DEAD/DEAH box helicase domain protein (Amuc_2025) in Akkermansia muciniphila

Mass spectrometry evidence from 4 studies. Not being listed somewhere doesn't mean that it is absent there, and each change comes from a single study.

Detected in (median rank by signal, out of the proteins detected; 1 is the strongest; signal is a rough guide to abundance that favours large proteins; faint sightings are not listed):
- cultured cells; rank 330 of 1100 (2 studies, 210 to 460)
- feces (Mus musculus with Bacteroides caecimuris with Akkermansia muciniphila); rank 2600 of 3900 (1 study)

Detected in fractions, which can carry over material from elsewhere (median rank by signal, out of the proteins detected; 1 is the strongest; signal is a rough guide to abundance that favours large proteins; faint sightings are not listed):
- cultured cells, extracellular vesicles; rank 110 of 1200 (1 study)

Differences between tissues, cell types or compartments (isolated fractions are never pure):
- secreted fractions of Akkermansia muciniphila culture medium; extracellular vesicles vs EV-free supernatant: 5.1-fold higher (n=3)